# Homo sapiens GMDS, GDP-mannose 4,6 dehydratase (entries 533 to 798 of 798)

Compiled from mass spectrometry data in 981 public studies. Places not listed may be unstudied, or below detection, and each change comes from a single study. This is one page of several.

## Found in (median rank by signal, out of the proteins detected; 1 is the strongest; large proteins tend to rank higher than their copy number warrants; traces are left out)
Ewing sarcoma xenograft tumors (Homo sapiens with Mus musculus)	#3100 of 5600 (1 study)
TIG-3 cells	#3400 of 6700 (1 study)
MDA-MB-231-LM2 cells	#3100 of 5600 (1 study)
proximal tubular epithelial cells	#3300 of 6400 (1 study)
EBC-1 cells	#3500 of 7100 (1 study)
SIG-M5 cells	#3200 of 5800 (1 study)
A549-ACE2 cells	#3100 of 5700 (3 studies, 2100 to 4000)
SK-MEL-2 cells	#3400 of 6600 (1 study)
astrocytes (Homo sapiens with Severe acute respiratory syndrome coronavirus 2)	#3100 of 5600 (1 study)
cancer-associated fibroblasts	#3400 of 6700 (2 studies, 3000 to 3800)
valve interstitial cells	#3600 of 7600 (1 study)
umbilical vein endothelial cells	#3200 of 5900 (3 studies, 2100 to 3900)
MAST109 cells	#3900 of 8700 (1 study)
hippocampus	#2700 of 4200 (3 studies, 1600 to 2900)
THP-1 cells	#3300 of 6100 (8 studies, middle half 3100 to 3700)
retinal pigment epithelium	#3600 of 7100 (1 study)
monocyte-derived mature dendritic cells (Homo sapiens with Human alphaherpesvirus 1)	#2600 of 3900 (1 study)
NCI-H929 cells	#3900 of 8500 (1 study)
BLM cells	#3800 of 7700 (1 study)
entorhinal cortex	#3000 of 4800 (1 study)
mature monocyte-derived dendritic cells (Homo sapiens with human herpesvirus 2)	#2600 of 3800 (1 study)
U-87 MG cells	#3700 of 7400 (3 studies, 1500 to 5300)
A549-ACE2 cells (Homo sapiens with Severe acute respiratory syndrome coronavirus 2)	#3200 of 5700 (3 studies, 1800 to 3800)
cardiac fibroblasts	#2700 of 3900 (1 study)
T2 cells	#2900 of 4700 (1 study)
myotubes	#3000 of 4800 (1 study)
liver sinusoidal endothelial cells	#3600 of 6800 (1 study)
A549 cells (Homo sapiens with Influenza B virus)	#3200 of 5300 (1 study)
astrocytes (Homo sapiens with Human immunodeficiency virus 1 with Severe acute respiratory syndrome coronavirus 2)	#3300 of 5600 (1 study)
SCaBER cells	#3200 of 5400 (1 study)
kidney organoids	#2900 of 4200 (1 study)
OVSAHO cells	#3100 of 5000 (1 study)
myocardium	#3400 of 6000 (1 study)
OKF6/TERT1 cells	#2800 of 4100 (1 study)
OCI-AML3 cells	#3500 of 6000 (1 study)
cultured breast cell line	#3700 of 6900 (1 study)
K029A cells	#3700 of 6600 (1 study)
testis	#3500 of 5700 (1 study)
iPSC-derived cardiomyocytes	#3700 of 6500 (3 studies, 3100 to 4000)
CD4+ T cells	#4100 of 7700 (2 studies, 3800 to 4300)
BT40 cells	#3100 of 4600 (1 study)
D283 Med cells	#4500 of 9600 (1 study)
kidney tubules	#3300 of 5000 (1 study)
iPSC-derived cortical neurons	#3400 of 5500 (2 studies, 2500 to 4400)
PEO1 cells	#3700 of 6300 (1 study)
brain organoids (Homo sapiens with Oropouche virus)	#3400 of 5200 (1 study)
cardiac organoids	#3900 of 6600 (1 study)
HFF-1 cells (Homo sapiens with Human betaherpesvirus 5)	#3400 of 5100 (1 study)
DKFZ-BT66 cells	#3700 of 5700 (1 study)
IGROV1 cells	#3500 of 5200 (1 study)
THP-1 cells (Homo sapiens with Semliki Forest virus)	#3400 of 4900 (1 study)
EA.hy926 cells	#4300 of 7900 (2 studies, 4300 to 4400)
SK-BR-3 cells	#3700 of 5700 (2 studies, 3500 to 3900)
RCC4 cells	#3900 of 6300 (1 study)
granulosa cells	#3800 of 5700 (1 study)
fibroblasts (Homo sapiens with Human betaherpesvirus 5)	#4100 of 6900 (1 study)
THP-1 macrophages	#3700 of 5500 (3 studies, 2700 to 3800)
induced hepatocytes	#3900 of 5900 (1 study)
neural stem cells	#4600 of 8400 (2 studies, 4400 to 4900)
SU.86.86 cells	#4500 of 7900 (1 study)
A549-ACE2 cells (Homo sapiens with Severe acute respiratory syndrome-related coronavirus)	#3900 of 5700 (1 study)
peripheral blood AML blasts	#3800 of 5500 (1 study)
HFFF-TERT fibroblasts (Homo sapiens with human cytomegalovirus)	#4000 of 5800 (1 study)
iPSC-derived neuronal cells	#4700 of 7600 (1 study)
iPSC-derived endothelial cells	#4500 of 6700 (1 study)
neural progenitor cells	#4800 of 7300 (3 studies, 2900 to 4800)
PANC-1 cells	#5000 of 7800 (3 studies, 3400 to 5400)
RC-K8 cells	#5000 of 7800 (1 study)
microglia	#4800 of 7200 (1 study)
HCT116 cells	#5800 of 9900 (2 studies, 5400 to 6200)

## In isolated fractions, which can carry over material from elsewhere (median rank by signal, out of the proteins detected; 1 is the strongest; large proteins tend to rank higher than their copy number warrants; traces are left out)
AGS cells, extracellular vesicles (Homo sapiens with Helicobacter pylori)	#130 of 1600 (1 study)
gastric mucus, mucus	#120 of 970 (1 study)
AGS cells, extracellular vesicles	#150 of 1400 (1 study)
MIHA cells, extracellular vesicles	#220 of 1800 (1 study)
iPSC-derived motor neurons, synaptosomes	#440 of 3300 (1 study)
bronchial epithelial cells, mucus	#530 of 4000 (1 study)
nasal epithelial cells, mucus	#530 of 4000 (1 study)
DiFi cells, extracellular nanoparticles	#310 of 1300 (1 study)
MDA-MB-231 cells, culture medium	#530 of 3000 (1 study)
hippocampus, lysis buffer extract	#640 of 4300 (1 study)
pancreatic cancer cells, culture medium	#390 of 1300 (1 study)
MDA-MB-468 cells, culture medium	#670 of 2400 (1 study)
Jurkat cells, extracellular vesicles	#880 of 4100 (2 studies, 730 to 1000)
seminal plasma, extracellular vesicles	#650 of 2200 (1 study)
T128 cells, cell surface	#740 of 2800 (1 study)
Expi293F cells, extracellular vesicles	#790 of 2900 (1 study)
amniotic fluid, extracellular vesicles	#960 of 4100 (2 studies, 750 to 1200)
HEK293F cells, cytoplasm	#1200 of 5700 (1 study)
LS1034 cells, culture medium	#1200 of 5700 (1 study)
PC-3 cells, extracellular vesicles	#970 of 3600 (1 study)
Huh7 cells, cytoplasm	#1200 of 5700 (1 study)
MDA-MB-231 cells, cytosol	#1100 of 4200 (1 study)
IMR-90 cells, soluble fraction	#1500 of 7100 (1 study)
fibroblasts, cytosol (Homo sapiens with Murine respirovirus)	#1400 of 5900 (1 study)
fibroblasts, cytosol	#1500 of 6100 (1 study)
HBEC34-KT cells, culture medium	#1400 of 5000 (1 study)
SW480 cells, culture medium	#1400 of 5100 (1 study)
engineered vascular tissue, ECM-enriched extract (guanidine)	#1800 of 7800 (1 study)
angular gyrus, sarkosyl-insoluble fraction	#1800 of 7500 (1 study)
engineered vascular tissue, soluble extract	#2300 of 8100 (1 study)

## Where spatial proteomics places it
cytosol	U2OS cells, Flp-In 293 cells, HEK293 cells, SGBS adipocytes, SGBS preadipocytes, iNeurons, CFBE41o- cells

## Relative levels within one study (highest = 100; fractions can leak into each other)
large intestine cancer cell lines 100, thyroid cancer cells 70, stomach cancer cell lines 57, haematopoietic and lymphoid cancer cell lines 54, down to autonomic ganglia cancer cell lines 24
HCC1187 cells 100, HCC1569 cells 69, HCC70 cells 57, HCC1954 cells 53, down to LCC2 cells 30
MDA-MB-468 cells 100, HCC2157 cells 69, MDA-MB-231 cells 61, HCC1599 cells 49, down to HCC1937 cells 33
induced pluripotent stem cells 100, foreskin fibroblasts 44, embryoid bodies 29
HT-29 cells 100, induced pluripotent stem cells 46, RKO cells 38
embryonic stem cells 100, embryoid bodies 67, foreskin fibroblasts 56
ME-1 cells 100, KG-1 cells 95, KG-1a cells 82, Kasumi-1 cells 56, down to THP-1 cells 6
TT cells 100, COR-L24 cells 68, KYSE-270 cells 29, SU.86.86 cells 11
NUGC cells 100, MKN cells 86, HFE cells 8
Jurkat cells 100, HEK293T cells 33, CAL-33 cells 29, SK-N-AS cells 18
HEK293T cells 100, RPE1 cells 74, U2OS cells 51, HCT116 cells 9
PLC/PRF/5 cells 100, HepG2 cells 94, Hep3B cells 68, HuH-6 cells 48, down to HLF cells 6
A431 cells 100, Jurkat cells 73, MCF7 cells 57, NCI-H1975 cells 53, down to BLM cells 16
Panc 10.05 cells 100, SW1990 cells 70, HPAC cells 65, AsPC-1 cells 54, down to PANC-1 cells 23
HepG2 cells 100, Jurkat cells 38, HEK293 cells 22, LNCaP cells 18, down to U2OS cells 4
PLC/PRF/5 cells 100, HepG2 cells 94, Hep3B cells 68, Huh-6 cells 48, down to PH5CM-LTb1 cells 5
fractions of neural stem cells: cytosol 100, whole 76, nucleus 29
NOMO-1 cells 100, MOLM-16 cells 49, K562 cells 29
fractions of MDA-MB-231 cells: small extracellular vesicles 100, motile vesicles 28, blebbisomes 23, large extracellular vesicles 15

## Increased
22Rv1 prostate cancer cells vs benign RWPE-1 cells, both in MEM, in human 22Rv1 prostate cancer cells vs human RWPE-1 benign prostate epithelial cells: 1.6x (n=3)
PR8 wild-type influenza A virus infection vs mock, in human A549 cells: 1.6x (n=6)
PR8 virus with NS1 F103/M106 infection vs mock, in human A549 cells: 2x (n=6)
EBV infection (14 days) vs uninfected, in primary B cells isolated from human peripheral blood and cultured: 1.3x (n=3)
BT-549 triple-negative breast cancer cells vs non-tumorigenic MCF-10A cells, in human BT-549 breast cancer cells vs human MCF-10A breast epithelial cells: 2.1x (n=9)
TNFa-mix vs untreated, in human Caco-2 cells: 1.6x (n=6)
SARS-CoV-2 infection (24 h) vs mock, in human Calu-3 cells: 1.9x (n=3)
Barrett's esophagus vs normal esophagus, in esophageal biopsies from humans: 7.2x (n=5)
neoplastic parenchyma vs histologically healthy acinar parenchyma, in microdissected parenchymal regions of pancreas from pancreatic ductal adenocarcinoma patients: 1.9x (n=9)
MRPS31 knockout vs wild type, in human HEK293 cells: 1.6x (n=4)
ATP5F1B knockout vs wild type, in human HEK293 cells: 1.6x (n=3)
ATP5PD knockout vs wild type, in human HEK293T cells: 1.6x (n=3)
MG132 vs DMSO in cysteine-free medium, in human HEK293T cells: 1.5x (n=4)
day 12 of HC3X differentiation vs day 0 undifferentiated, in human induced pluripotent stem cells undergoing hepatogenic differentiation: 1.6x (n=4)
day 20 of HC3X differentiation vs day 0 undifferentiated, in human induced pluripotent stem cells undergoing hepatogenic differentiation: 1.7x (n=4)
serum-free substitute vs fetal bovine serum at seeding, 2 weeks culture, in 3D spheroids of primary human hepatocytes: 1.7x (n=4)
ionizing radiation-induced senescence vs proliferating cells, in human hTERT RPE-1 retinal pigment epithelial cells: 1.8x (n=4)
iPSC 201B7 vs parental dermal fibroblasts, in human induced pluripotent stem cells 201B7 vs human dermal fibroblasts HDF1388 in culture: 2.1x (n=3)
passage 0 vs day 17 of differentiation, in human induced pluripotent stem cells differentiated into keratinocytes in culture: 1.6x (n=5)
day 34 vs day 22 of differentiation, in kidney organoids differentiated from human induced pluripotent stem cells: 1.7x (n=3)
differentiation day 3 (72 h) vs proliferating myoblasts (day -1), in immortalized human KM155C25 skeletal muscle satellite cells: 1.3x (n=3)
differentiation day 4 (96 h) vs proliferating myoblasts (day -1), in immortalized human KM155C25 skeletal muscle satellite cells: 1.5x (n=3)
severe alcohol-related hepatitis vs healthy liver, in RIPA-soluble protein fraction of human liver tissue: 2x (n=11)
alcohol-related cirrhosis vs healthy liver, in RIPA-soluble protein fraction of human liver tissue: 2.2x (n=11)
LNCaP prostate cancer cells vs benign RWPE-1 cells, both in MEM, in human LNCaP prostate cancer cells vs human RWPE-1 benign prostate epithelial cells: 1.9x (n=3)
lung tumor vs normal tumor-adjacent tissue, in lung tissue of non-small cell lung cancer patients: 1.6x (n=25)
100 nM crenolanib vs DMSO control, in extracellular vesicles secreted by human MOLM-14 acute myeloid leukemia cells: 1.3x (n=3)
10 nM crenolanib plus 50 nM HPI-1 vs DMSO control, in extracellular vesicles secreted by human MOLM-14 acute myeloid leukemia cells: 1.4x (n=3)
IGF1 supplementation vs none, day 10 of differentiation, in primary human myotubes differentiated in culture from skeletal muscle myoblasts in serum-free medium: 1.6x (n=4)
ONECUT2 induction with doxycycline vs uninduced, in human NCI-H510 small cell lung cancer cells with doxycycline-inducible ONECUT2: 1.5x (n=4)
day 120 vs day 40 in hSYN1::dTomato+ neurons, in hSYN1::dTomato-positive cells FACS-sorted from telencephalic organoids grown from human H9 dual reporter stem cells: 1.3x (n=3)
RMC-7977 (168 h) vs DMSO, in human PANC-1 pancreatic cancer cells: 2.1x (n=3)
day 59 duct-like organoids vs day 13 pancreatic progenitors, in pancreatic cells differentiated in vitro from human embryonic stem cell line HUES8: 6x (n=3)
PC3 prostate cancer cells vs benign RWPE-1 cells, both in MEM, in human PC3 prostate cancer cells vs human RWPE-1 benign prostate epithelial cells: 2.6x (n=3)
signet ring carcinoma cells vs non-cancerous epithelial cells, in laser-microdissected cells from formalin-fixed prostate tissue of a patient with signet ring cell carcinoma: 6.4x (n=3)
day 18 vs day 0 of neuronal induction, 2D culture, in human ReNcell neural stem cells differentiated into neurons: 1.4x (n=2)
palbociclib alone (enlarged) vs palbociclib plus Torin1 for 6 days, in human RPE1 cells arrested in G1 with palbociclib: 1.4x (n=3)
heterozygous USP7 knockout vs wild type, undifferentiated, in human SH-SY5Y neuroblastoma cells: 1.8x (n=3)
periprosthetic joint infection vs non-infectious arthroplasty failure, in sonicate fluid from arthroplasty components removed at revision surgery from people: 2.5x (n=24)
SW620 vs SW480 cells, in human SW620 colorectal adenocarcinoma cells vs human SW480 colorectal adenocarcinoma cells: 2.1x (n=3)
early-onset Alzheimer's disease vs age-matched cognitively unimpaired younger controls, in post-mortem middle temporal lobe grey matter from human donors: 2.2x (n=11)
etoposide-resistant WERI-ETOR vs parental WERI-RB1, in human WERI-RB1 retinoblastoma cells: 3.2x (n=5)

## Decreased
NS1 G184R vs NS1 G184 virus (dsRNA-binding mutant, F103/M106 background), in human A549 cells: 1.8x (n=6)
24 h after induction vs uninduced, both DMSO vehicle, in chromatin fraction of human BLaER1 cells: 1.8x (n=3)
adipogenic differentiation (14 days) vs undifferentiated, in human bone marrow-derived mesenchymal stromal cells expanded in culture: 1.8x (n=5)
alpha variant SARS-CoV-2 (7 days) vs not infected, in human Calu-3 lung adenocarcinoma cells: 1.3x (n=3)
day 25 vs day 0 of differentiation, in human cerebral organoids derived from stem cells: 2x (n=4)
day 43 vs day 0 of differentiation, in human cerebral organoids derived from stem cells: 1.7x (n=4)
96 h after BCR stimulation vs before stimulation, in primary chronic lymphocytic leukemia B cells from peripheral blood of patients, cultured ex vivo: 1.7x (n=6)
colorectal cancer vs adenoma, in colorectal carcinoma tissue vs colorectal adenoma tissue: 2.1x (n=30)
cortical organoids (IDMA medium) vs undifferentiated iPSCs, in 10-week cortical organoids differentiated from human induced pluripotent stem cells vs human induced pluripotent stem cells (UCLiOO017-A-1 line): 1.6x (n=3)
cortical organoids (BrainPhys medium) vs undifferentiated iPSCs, in 10-week cortical organoids differentiated from human induced pluripotent stem cells vs human induced pluripotent stem cells (UCLiOO017-A-1 line): 2x (n=3)
STM METTL3 inhibitor vs DMSO, in cultured human cells: 1.3x (n=4)
30 days of differentiation vs undifferentiated stem cells, in human neocortex-derived neuroepithelial stem cell cultures: 6.3x (n=3)
60 days of differentiation vs undifferentiated stem cells, in human neocortex-derived neuroepithelial stem cell cultures: 5x (n=3)
90 days of differentiation vs undifferentiated stem cells, in human neocortex-derived neuroepithelial stem cell cultures: 4.1x (n=3)
120 days of differentiation vs undifferentiated stem cells, in human neocortex-derived neuroepithelial stem cell cultures: 2.3x (n=2)
embryoid bodies vs iPSCs, in embryoid bodies differentiated from human hi12 iPSCs vs human hi12 induced pluripotent stem cells: 3.5x (n=3)
embryoid body differentiation vs undifferentiated stem cells, in embryoid bodies differentiated from human H9 embryonic stem cells vs human H9 embryonic stem cells: 1.5x (n=3)
invasive carcinoma vs FOXJ1-negative epithelium, in laser-microdissected epithelial cells from human fallopian tube lesions and high-grade serous carcinoma: 1.5x (n=6)
chronic heat stress 39 °C for 4 days vs 37 °C, wild type, in human HEK293T cells: 1.7x (n=3)
cPDS vs untreated, in human HEK293T cells: 1.7x (n=5)
HCMV infection (72 h) vs mock, in wild-type cells, in human HFF-1 foreskin fibroblasts: 1.6x (n=4)
PLD3 knockout vs wild type, in human HMC3 microglia cells: 1.6x (n=3)
50 µM mitragynine (24 h) vs DMSO vehicle, in human HT-29 colorectal adenocarcinoma cells: 1.5x (n=5)
Ngn2-induced neurons (18 days) vs hiPSCs, in human hiPSC-derived Ngn2-induced neurons vs human hiPSCs: 1.9x (n=2)
day 4 vs day 0 of neuronal differentiation, in H9 human embryonic stem cells differentiating into induced neurons by NGN2 induction: 1.3x (n=2)
day 6 vs day 0 of neuronal differentiation, in H9 human embryonic stem cells differentiating into induced neurons by NGN2 induction: 1.5x (n=2)
day 8 vs day 0 of neuronal differentiation, in H9 human embryonic stem cells differentiating into induced neurons by NGN2 induction: 1.5x (n=2)
day 10 vs day 0 of neuronal differentiation, in H9 human embryonic stem cells differentiating into induced neurons by NGN2 induction: 1.6x (n=2)
day 12 vs day 0 of neuronal differentiation, in H9 human embryonic stem cells differentiating into induced neurons by NGN2 induction: 1.7x (n=2)
aneurysm tissue without thrombus vs control aorta, in infrarenal abdominal aorta tissue from human adults: 2.7x (n=5)
day 3 of neuronal differentiation vs undifferentiated iPSCs, in human KOLF2.1J iPSCs differentiated into neurons in culture: 1.7x (n=5)
day 7 of neuronal differentiation vs undifferentiated iPSCs, in human KOLF2.1J iPSCs differentiated into neurons in culture: 2.9x (n=5)
day 10 of neuronal differentiation vs undifferentiated iPSCs, in human KOLF2.1J iPSCs differentiated into neurons in culture: 2.7x (n=5)
day 14 of neuronal differentiation vs undifferentiated iPSCs, in human KOLF2.1J iPSCs differentiated into neurons in culture: 2.9x (n=5)
day 21 of neuronal differentiation vs undifferentiated iPSCs, in human KOLF2.1J iPSCs differentiated into neurons in culture: 1.8x (n=5)
day 3 vs day 0 of doxycycline-induced NGN3 differentiation, in human NGN3-inducible iPSC-derived neurons (NGN3m line) differentiated in culture: 1.8x (n=3)
day 5 vs day 0 of doxycycline-induced NGN3 differentiation, in human NGN3-inducible iPSC-derived neurons (NGN3m line) differentiated in culture: 2.4x (n=3)
day 4 of differentiation vs day 0 iPSCs, in human Ff-I01 iPSCs differentiated into hepatocyte-like cells in 2D culture: 1.6x (n=2)
day 7 of differentiation vs day 0 iPSCs, in human Ff-I01 iPSCs differentiated into hepatocyte-like cells in 2D culture: 2.3x (n=3)
day 9 of differentiation vs day 0 iPSCs, in human Ff-I01 iPSCs differentiated into hepatocyte-like cells in 2D culture: 2.3x (n=3)
day 11 of differentiation vs day 0 iPSCs, in human Ff-I01 iPSCs differentiated into hepatocyte-like cells in 2D culture: 2.5x (n=3); this study has 3 more such comparisons
chronic BRAF-inhibitor resistant vs parental, both DMSO-treated, in human K029A melanoma cells: 1.5x (n=3)
PMA vs untreated, in SNORD91A-inactivated cells, in human K562 cells with SNORD91A gene inactivated: 1.5x (n=4)
day 15 of differentiation vs day 0, wild type, in human LUHMES cells differentiated towards neurons in culture: 1.6x (n=3)
cisplatin-resistant vs cisplatin-sensitive, in human MDA-MB-231 triple-negative breast cancer cells: 1.6x (n=3)
neural progenitor cells vs pluripotent stem cells, in neural progenitor cells differentiated from human induced pluripotent stem cells vs human induced pluripotent stem cells: quantified only in iPSC (n=6)
day 21 neural stem cells vs day 0 iPSCs, in 3D neural stem cell spheroids derived from human SBAD2 iPSCs by neural induction vs human SBAD2 induced pluripotent stem cells: quantified only in hiPSC D0 (n=5)
acinar cell carcinoma vs normal, in formalin-fixed paraffin-embedded pancreas tissue from people: 1.9x (n=9)
pancreatoblastoma vs normal, in formalin-fixed paraffin-embedded pancreas tissue from people: 2.4x (n=9)
pancreatic ductal adenocarcinoma vs normal, in formalin-fixed paraffin-embedded pancreas tissue from people: 2.2x (n=9)
500 nM brequinar (7 days) vs DMSO, in human PaTu-8902 pancreatic cancer cells: 1.9x (n=3)
5 uM brequinar (7 days) vs DMSO, in human PaTu-8902 pancreatic cancer cells: 1.6x (n=3)
long-term zinc treatment vs untreated, in human PC-3 prostate cancer cells: 2.6x (n=3)
CTCF degradation by IAA (48 h) vs untreated, in human SEM B-cell acute lymphoblastic leukemia cells carrying an auxin-inducible degron on CTCF: 1.4x (n=3)
500 nM decitabine vs untreated, in human SKOV3-IP1 ovarian cancer cells: 1.7x (n=3)
4 days vs 0 min of differentiation, in human pluripotent stem cells differentiating into cerebral organoids: 1.3x (n=4)
MZ1-resistant vs parental, in human SUM159 breast cancer cells: 1.5x (n=4)
oxaliplatin vs untreated, both with scramble siRNA, in human SW620 colorectal cancer cells: 5.7x (n=3)
oxaliplatin vs untreated, both with OGT knockdown, in human SW620 colorectal cancer cells: 6.1x (n=3)
PMA-differentiated M0 macrophages vs undifferentiated THP-1 monocytes, in PMA-differentiated human THP-1 macrophages vs human THP-1 cells: 1.9x (n=3)
type B3 thymoma vs type A thymoma, in human thymus tissue: 2.6x (n=5)
H-RAS G12V transformation vs hTERT/SV40 immortalized cells, in human TIG-3 diploid fibroblast lines: 2.1x (n=4)
TBXT-inhibiting DARPin D4 vs control DARPin E3_5, both with non-targeting sgRNA, in human UM-Chor1 chordoma cells expressing Cas9: 1.7x (n=3)
recipients 1 year after transplantation vs donors before transplantation, in urine of people in living kidney transplantation: 2.7x (n=4)

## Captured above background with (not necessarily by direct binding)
miniTurbo-NEDD4-1 proximity labeling vs miniTurbo alone, in streptavidin pull-downs of biotinylated proteins from human T-REx Flp-In HEK293 cells expressing Flag-miniTurbo: 4.6x (n=2)
GATAD1 S102A pull-down vs non-induced control, in anti-FLAG pull-downs from human Flp-In T-REx HEK-293 cells expressing BirA-FLAG-GATAD1: quantified only in GATAD1 S102A (n=3)
wild-type TTP-APEX2 pull-down vs GFP-APEX2 pull-down, in streptavidin pull-downs of APEX2-labelled proteins from human HEK293 cells expressing APEX2-fused constructs: 2x (n=3)
HA-NS1 (F103/M106, G184) pull-down vs untransfected control, in anti-HA pull-downs from human HEK293T cells: 4.4x (n=4)
TTC30B wild type pull-down vs control-transfected cells, in Strep-Tactin pull-downs from human HEK293T cells: quantified only in TTC30B wt (n=6)
AIFM1-HA pull-down vs mock, in anti-HA pull-downs from human HEK293T AIFM1 knockout cells: quantified only in AIFM1-HA (n=4)
PRICKLE2 miniTurboID vs miniTurboID alone, in streptavidin pull-downs of biotinylated proteins from human HEK293 T-REx cells expressing miniTurboID-V5: 3.5x (n=5)
Menin-GFP pull-down vs control agarose beads, VTP-50469 treated cells, in nuclear extract pull-downs from human MV4-11 cells expressing doxycycline-induced Menin-GFP: quantified only in VTP Menin-GFP (n=3)
FRS2-APEX2 pull-down vs FRS2-mNeonGreen no-APEX control, in serum-free medium, in streptavidin pull-downs of biotin-phenol-labeled proteins from human UW228 medulloblastoma cells expressing FRS2 fusions: quantified only in APEX2 serum-free (n=3)

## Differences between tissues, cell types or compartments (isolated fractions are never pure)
late vs early endosomes, infected without amphotericin B, in Homo sapiens A549 cells: 1.6x higher (n=3)
primary adipocytes vs stromal vascular fraction, in Homo sapiens: 2.1x lower (n=7)
density fraction 4 (endo-lysosomal-enriched EVs) vs fraction 1 (plasma membrane-enriched EVs), in extracellular vesicles isolated by density gradient from postmortem brain tissue of individuals with Alzheimer's disease: 2.2x lower (n=8)
density fraction 7 (mitochondria-enriched EVs) vs fraction 4 (endo-lysosomal-enriched EVs), in extracellular vesicles isolated by density gradient from postmortem brain tissue of individuals with Alzheimer's disease: 2.2x lower (n=8)
density fraction 8 vs fraction 1, in extracellular vesicles isolated by density gradient from postmortem brain tissue of individuals with Alzheimer's disease: 9.4x lower (n=5)
nucleus vs cytosol, resting cells, in Homo sapiens CD4+ T cells: 4.4x lower (n=3)
membrane/organelle fraction vs cytosol, resting cells, in Homo sapiens CD4+ T cells: 3.5x lower (n=3)
supermeres vs extracellular vesicle pellet, 2D culture, in conditioned medium of human DiFi colorectal cancer cells: 5.4x lower (n=3)
supermeres vs extracellular vesicle pellet, 3D culture, in conditioned medium of human DiFi colorectal cancer cells: 6.2x lower (n=3)
fibroblasts vs iPSCs, in Homo sapiens: 1.8x lower (n=3)
foreskin fibroblasts vs H9 embryonic stem cells, in Homo sapiens: 1.8x lower (n=3)
foreskin fibroblasts vs HS980 embryonic stem cells, in Homo sapiens: 1.6x lower (n=3)
nuclear fraction vs cytoplasmic fraction, in Homo sapiens HEK293F cells: 3x lower (n=4)
HepG2 cells vs PH5CH hepatocytes, in Homo sapiens: 8.5x higher (n=3)
HT-29 cells vs iPSCs, in Homo sapiens: 2.2x higher (n=3)
KURAMOCHI vs NIHOVCAR3 cells, in Homo sapiens: 1.9x higher (n=6)
KURAMOCHI vs CAOV3 cells, in Homo sapiens: 6.2x higher (n=6)
MoVes vs small EVs, in extracellular vesicles from human MDA-MB-231 breast cancer cells: 3.4x lower (n=3)
nucleus vs whole cell input, in human neural stem cells: 2.4x lower (n=4)
nucleus vs cytosol, in human neural stem cells: 3.3x lower (n=4)
hSYN1::dTomato+ neurons vs SOX2::EGFP+ progenitors at day 90, in Homo sapiens: 1.3x higher (n=3)
hSYN1::dTomato+ neurons vs SOX2::EGFP+ progenitors at day 120, in Homo sapiens: 1.4x higher (n=3)
ductal organoids vs exocrine tissue, in Homo sapiens: 6.1x higher (n=2)
islets vs exocrine tissue, non-pregnant, in Homo sapiens: 1.9x lower (n=6)
stroma vs tumor epithelium, in Homo sapiens: 5.6x lower (n=15)
small extracellular vesicles vs cell lysate, in human SW480 colorectal cancer cells: 4.8x lower (n=3)
large extracellular vesicles vs cell lysate, in human SW480 colorectal cancer cells: 1.9x lower (n=3)
small membrane-bound remnants vs cell lysate, in human SW480 colorectal cancer cells: 2.4x lower (n=3)
large extracellular vesicles vs cell lysate, in human SW620 colorectal cancer cells: 2.3x higher (n=3)
small membrane-bound remnants vs cell lysate, in human SW620 colorectal cancer cells: 2.5x higher (n=3)
fibroblast-like synoviocytes vs mesenchymal stromal cells, in Homo sapiens: 2x higher (n=5)